**Danio rerio atp2a1 – Calcium-transporting ATPase**

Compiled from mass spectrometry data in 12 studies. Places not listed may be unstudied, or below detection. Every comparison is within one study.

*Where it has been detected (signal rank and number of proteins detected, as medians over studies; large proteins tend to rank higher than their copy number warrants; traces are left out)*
- larva; rank 7 of 3700 (2 studies, 6 to 8)
- larval trunk; rank 24 of 5700 (1 study)
- embryo; rank 17 of 1000 (2 studies, 14 to 20)
- eye; rank 130 of 1700 (2 studies, 54 to 210)
- endothelial cells; rank 440 of 2000 (1 study)
- sperm; rank 2500 of 4700 (1 study)
- atrium; rank 3300 of 5300 (1 study)
- PAC2 cells; rank 4400 of 6400 (1 study)

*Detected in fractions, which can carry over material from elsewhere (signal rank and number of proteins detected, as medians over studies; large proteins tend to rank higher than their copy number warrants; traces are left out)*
- skeletal muscle, mitochondria; rank 160 of 1100 (1 study)